Protein content of human postmortem brain white matter from multiple sclerosis and control donors [1-212 of 3606]

Pieces of postmortem brain white matter were lysed whole and profiled by label-free proteomics. The samples include multiple sclerosis lesions of several types, periplaque and normal-appearing white matter from the same patients, and white matter from donors without neurological disease. MS lesions are areas where myelin has been stripped from axons. Within them, microglia and macrophages can be either ramified or foamy, meaning engorged with ingested myelin lipids.

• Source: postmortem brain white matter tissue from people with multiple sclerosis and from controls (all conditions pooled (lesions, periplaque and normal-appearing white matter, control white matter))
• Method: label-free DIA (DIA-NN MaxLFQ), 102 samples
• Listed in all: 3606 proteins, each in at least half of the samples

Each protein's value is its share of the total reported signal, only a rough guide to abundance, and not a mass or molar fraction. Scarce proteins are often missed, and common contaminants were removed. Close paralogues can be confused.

Gene,Protein,Share (ppm),Found in
GFAP,Glial fibrillary acidic protein,71000,102/102
MBP,Myelin basic protein,61000,102/102
TUBA4A,Tubulin alpha-4A chain,60000,102/102
PLP1,Myelin proteolipid protein,48000,102/102
TUBB3,Tubulin beta-3 chain,30000,102/102
HBB,Hemoglobin subunit beta,29000,102/102
ACTB/ACTG1,"Actin, cytoplasmic 1",22000,102/102
TUBA1C,Tubulin alpha-1C chain,21000,102/102
HBA1,Hemoglobin subunit alpha,21000,102/102
GAPDH,Glyceraldehyde-3-phosphate dehydrogenase,18000,102/102
TUBB4B,Tubulin beta-4B chain,18000,102/102
CKB,Creatine kinase B-type,12000,102/102
DPYSL2,Dihydropyrimidinase-related protein 2,11000,102/102
H2BC12/H2BC12L,Histone H2B type 1-K,11000,102/102
PPIA,Peptidyl-prolyl cis-trans isomerase A,11000,102/102
NEFM,Neurofilament medium polypeptide,9600,102/102
H2AC21,Histone H2A type 2-B,9200,102/102
CNP,"2',3'-cyclic-nucleotide 3'-phosphodiesterase",8700,102/102
TUBB2A,Tubulin beta-2A chain,7600,102/102
NEFL,Neurofilament light polypeptide,6300,102/102
TUBB4A,Tubulin beta-4A chain,6300,102/102
PEBP1,Phosphatidylethanolamine-binding protein 1,5600,102/102
ENO1,Alpha-enolase,5600,102/102
MIF,Macrophage migration inhibitory factor,5100,102/102
VIM,Vimentin,5000,102/102
MDH1,"Malate dehydrogenase, cytoplasmic",4700,102/102
H3C1/H3-3A/H3C15,Histone H3.1,4600,102/102
PRDX1,Peroxiredoxin-1,4500,102/102
MOG,Myelin-oligodendrocyte glycoprotein,4300,102/102
PKM,Pyruvate kinase PKM,3800,102/102
ATP1A1,Sodium/potassium-transporting ATPase subunit alpha-1,3700,102/102
H4C1,Histone H4,3600,102/102
ATP1B1,Sodium/potassium-transporting ATPase subunit beta-1,3300,102/102
LDHB,L-lactate dehydrogenase B chain,3300,102/102
S100B,Protein S100-B,3100,102/102
UCHL1,Ubiquitin carboxyl-terminal hydrolase isozyme L1,3100,102/102
TUBB,Tubulin beta chain,2700,102/102
INA,Alpha-internexin,2700,102/102
TPI1,Triosephosphate isomerase,2600,102/102
GSTP1,Glutathione S-transferase P,2600,102/102
CRYAB,Alpha-crystallin B chain,2500,102/102
ALDOA,Fructose-bisphosphate aldolase A,2400,102/102
GDI1,Rab GDP dissociation inhibitor alpha,2400,102/102
GNB1,Guanine nucleotide-binding protein G(I)/G(S)/G(T) subunit beta-1,2300,102/102
HSPA8,Heat shock cognate 71 kDa protein,2300,102/102
VCAN,Versican core protein,2200,102/102
NEFH,Neurofilament heavy polypeptide,2100,102/102
TUBA3E,Tubulin alpha-3E chain,2100,102/102
ANXA5,Annexin A5,2100,102/102
CKM,Creatine kinase M-type,2000,102/102
ALDOC,Fructose-bisphosphate aldolase C,2000,102/102
AHNAK,Neuroblast differentiation-associated protein AHNAK,2000,102/102
PRDX6,Peroxiredoxin-6,2000,102/102
HSPA1A/HSPA1B,Heat shock 70 kDa protein 1A,2000,102/102
CBR1,Carbonyl reductase [NADPH] 1,1900,102/102
CFL1,Cofilin-1,1900,102/102
PARK7,Parkinson disease protein 7,1900,102/102
GSN,Gelsolin,1800,102/102
CAMK2G,Calcium/calmodulin-dependent protein kinase type II subunit gamma,1800,102/102
ATP5F1B,"ATP synthase F(1) complex subunit beta, mitochondrial",1800,102/102
ENO2,Gamma-enolase,1800,102/102
ALDH7A1,Alpha-aminoadipic semialdehyde dehydrogenase,1700,102/102
HSP90AA1,Heat shock protein HSP 90-alpha,1600,102/102
YWHAE,14-3-3 protein epsilon,1600,102/102
VSNL1,Visinin-like protein 1,1500,102/102
PGK1,Phosphoglycerate kinase 1,1500,102/102
EEF1A2,Elongation factor 1-alpha 2,1500,102/102
LGALS1,Galectin-1,1500,102/102
TRAP1,"Heat shock protein 75 kDa, mitochondrial",1500,102/102
TMSB4X,Thymosin beta-4,1500,102/102
H2AC11/H2AC7/H2AC20/…,Histone H2A type 1,1500,102/102
ALB,Albumin,1500,102/102
PRDX2,Peroxiredoxin-2,1500,102/102
CA2,Carbonic anhydrase 2,1500,102/102
NME2,Nucleoside diphosphate kinase B,1400,102/102
H1-4,Histone H1.4,1400,102/102
MAOB,Amine oxidase [flavin-containing] B,1400,102/102
PGAM1,Phosphoglycerate mutase 1,1400,102/102
CALM1/CALM2/CALM3,Calmodulin-1,1400,102/102
IGHG1,Immunoglobulin heavy constant gamma 1,1400,102/102
TPM4,Tropomyosin alpha-4 chain,1400,102/102
LDHA,L-lactate dehydrogenase A chain,1300,102/102
CRMP1,Dihydropyrimidinase-related protein 1,1300,102/102
HSPE1,"10 kDa heat shock protein, mitochondrial",1300,102/102
MSN,Moesin,1300,102/102
SIRT2,NAD-dependent protein deacetylase sirtuin-2,1200,102/102
CSRP1,Cysteine and glycine-rich protein 1,1200,102/102
MDH2,"Malate dehydrogenase, mitochondrial",1200,102/102
SPTAN1,"Spectrin alpha chain, non-erythrocytic 1",1200,102/102
CD44,CD44 antigen,1200,102/102
STMN1,Stathmin,1200,102/102
GLUD1,"Glutamate dehydrogenase 1, mitochondrial",1200,102/102
THY1,Thy-1 membrane glycoprotein,1200,102/102
HSP90AB1,Heat shock protein HSP 90-beta,1100,102/102
PHGDH,D-3-phosphoglycerate dehydrogenase,1100,102/102
ANXA6,Annexin A6,1100,102/102
RAP1B,Ras-related protein Rap-1b,1100,102/102
ATP1A2,Sodium/potassium-transporting ATPase subunit alpha-2,1100,102/102
MAG,Myelin-associated glycoprotein,1100,102/102
FABP5,Fatty acid-binding protein 5,1100,102/102
ATP5F1A,"ATP synthase F(1) complex subunit alpha, mitochondrial",1100,102/102
CNDP2,Cytosolic non-specific dipeptidase,1100,102/102
PTPRZ1,Receptor-type tyrosine-protein phosphatase zeta,1100,102/102
SEPTIN2,Septin-2,1000,102/102
RAB1A,Ras-related protein Rab-1A,1000,102/102
PFN2,Profilin-2,1000,102/102
CAMK2A,Calcium/calmodulin-dependent protein kinase type II subunit alpha,1000,102/102
DBI,Acyl-CoA-binding protein,1000,102/102
HSPB1,Heat shock protein beta-1,1000,102/102
CLDN11,Claudin-11,1000,102/102
TKT,Transketolase,990,102/102
RAC1,Ras-related C3 botulinum toxin substrate 1,980,102/102
NRCAM,Neuronal cell adhesion molecule,980,102/102
FBXO2,F-box only protein 2,970,102/102
PMP2,Myelin P2 protein,950,102/102
ANXA2,Annexin A2,920,102/102
FABP7,"Fatty acid-binding protein, brain",920,102/102
GNAO1,Guanine nucleotide-binding protein G(o) subunit alpha,910,102/102
HSPA2,Heat shock-related 70 kDa protein 2,910,102/102
TALDO1,Transaldolase,910,102/102
UBA1,Ubiquitin-like modifier-activating enzyme 1,900,102/102
PLEC,Plectin,880,102/102
VAT1,Synaptic vesicle membrane protein VAT-1 homolog,880,102/102
CNTN1,Contactin-1,870,102/102
PFN1,Profilin-1,860,102/102
YWHAB,14-3-3 protein beta/alpha,850,102/102
DPYSL3,Dihydropyrimidinase-related protein 3,850,102/102
PRDX5,"Peroxiredoxin-5, mitochondrial",850,102/102
CAPS,Calcyphosin,850,102/102
ANXA1,Annexin A1,840,102/102
RHOA,Transforming protein RhoA,840,102/102
MAP1B,Microtubule-associated protein 1B,830,102/102
ARHGDIA,Rho GDP-dissociation inhibitor 1,830,102/102
SLC1A3,Excitatory amino acid transporter 1,830,102/102
SPTBN1,"Spectrin beta chain, non-erythrocytic 1",820,102/102
PYGB,"Glycogen phosphorylase, brain form",820,102/102
DDAH1,"N(G),N(G)-dimethylarginine dimethylaminohydrolase 1",810,102/102
SEPTIN8,Septin-8,810,102/102
TF,Serotransferrin,800,102/102
AK1,Adenylate kinase isoenzyme 1,800,102/102
PSAT1,Phosphoserine aminotransferase,790,102/102
YWHAG,14-3-3 protein gamma,770,102/102
HAPLN2,Hyaluronan and proteoglycan link protein 2,770,102/102
PFKM,"ATP-dependent 6-phosphofructokinase, muscle type",760,102/102
SELENBP1,Methanethiol oxidase,750,102/102
QDPR,Dihydropteridine reductase,750,102/102
YWHAZ,14-3-3 protein zeta/delta,740,102/102
H1-0,Histone H1.0,740,102/102
VDAC1,Non-selective voltage-gated ion channel VDAC1,730,102/102
H2BC20P/H2BC19P,Putative histone H2B type 2-C,730,102/102
NCAM1,Neural cell adhesion molecule 1,730,102/102
MAPK1,Mitogen-activated protein kinase 1,720,102/102
GNB2,Guanine nucleotide-binding protein G(I)/G(S)/G(T) subunit beta-2,710,102/102
ACYP2,Acylphosphatase-2,710,102/102
GOT1,"Aspartate aminotransferase, cytoplasmic",710,102/102
HADHA,"Trifunctional enzyme subunit alpha, mitochondrial",700,102/102
ACOT7,Cytosolic acyl coenzyme A thioester hydrolase,700,102/102
GSTO1,Glutathione S-transferase omega-1,700,102/102
CD9,CD9 antigen,700,102/102
S100A6,Protein S100-A6,700,102/102
SCRN1,Secernin-1,700,102/102
DNM1,Dynamin-1,690,102/102
CLTC,Clathrin heavy chain 1,680,102/102
ESD,S-formylglutathione hydrolase,670,102/102
NSF,Vesicle-fusing ATPase,670,102/102
HSPD1,"60 kDa heat shock protein, mitochondrial",670,102/102
NHERF1,Na(+)/H(+) exchange regulatory cofactor NHE-RF1,670,102/102
TUBB2B,Tubulin beta-2B chain,660,102/102
EIF3D,Eukaryotic translation initiation factor 3 subunit D,660,102/102
SRI,Sorcin,660,102/102
CTSD,Cathepsin D,640,102/102
GSTM2,Glutathione S-transferase Mu 2,640,102/102
STXBP1,Syntaxin-binding protein 1,630,102/102
PADI2,Protein-arginine deiminase type-2,630,102/102
PTGDS,Prostaglandin-H2 D-isomerase,630,102/102
PSAP,Prosaposin,630,102/102
TPPP,Tubulin polymerization-promoting protein,630,102/102
IDH2,"Isocitrate dehydrogenase [NADP], mitochondrial",620,102/102
ACO2,"Aconitate hydratase, mitochondrial",620,102/102
SEPTIN7,Septin-7,610,102/102
GLO1,Lactoylglutathione lyase,600,102/102
GSTM3,Glutathione S-transferase Mu 3,600,102/102
ALDH9A1,4-trimethylaminobutyraldehyde dehydrogenase,600,102/102
SH3BGRL3,SH3 domain-binding glutamic acid-rich-like protein 3,590,102/102
HBD,Hemoglobin subunit delta,590,97/102
RALA,Ras-related protein Ral-A,590,102/102
WDR1,WD repeat-containing protein 1,590,102/102
SLC25A4,ADP/ATP translocase 1,590,102/102
GPI,Glucose-6-phosphate isomerase,580,102/102
TNR,Tenascin-R,580,102/102
GNG12,Guanine nucleotide-binding protein G(I)/G(S)/G(O) subunit gamma-12,580,102/102
CAPZA1,F-actin-capping protein subunit alpha-1,570,102/102
HEPACAM,Hepatic and glial cell adhesion molecule,570,102/102
CS,"Citrate synthase, mitochondrial",560,102/102
SNX2,Sorting nexin-2,560,102/102
CCT8,T-complex protein 1 subunit theta,550,102/102
CST3,Cystatin-C,550,102/102
VDAC2,Non-selective voltage-gated ion channel VDAC2,540,102/102
IMPA1,Inositol monophosphatase 1,540,102/102
RAN,GTP-binding nuclear protein Ran,540,102/102
PEA15,Astrocytic phosphoprotein PEA-15,520,102/102
GOT2,"Aspartate aminotransferase, mitochondrial",520,102/102
GNAI2,Guanine nucleotide-binding protein G(i) subunit alpha-2,510,102/102
SLC25A5,ADP/ATP translocase 2,510,102/102
HK1,Hexokinase-1,510,102/102
PFKP,"ATP-dependent 6-phosphofructokinase, platelet type",500,102/102
NDRG2,Protein NDRG2,500,102/102
ALDH2,"Aldehyde dehydrogenase, mitochondrial",500,102/102
PRDX3,"Thioredoxin-dependent peroxide reductase, mitochondrial",500,102/102
DHRS11,Dehydrogenase/reductase SDR family member 11,500,102/102
ADH5,Alcohol dehydrogenase class-3,500,102/102
HSPA9,"Stress-70 protein, mitochondrial",490,102/102

The most abundant proteins reflect the main constituents of white matter. These are myelin components (MBP, PLP1, CNP, MOG), the astrocyte filament GFAP, axonal neurofilaments (NEFL, NEFM, NEFH, alpha-internexin) and several tubulins. Hemoglobin chains rank highly because the tissue retains blood. Because demyelinated lesions and intact white matter are combined here, myelin and astrocyte proteins represent an average over tissue states that differ greatly. The samples are not independent donors: several tissue pieces (lesions, periplaque and normal-appearing white matter) were taken from each patient, so they come from fewer individuals than there are samples.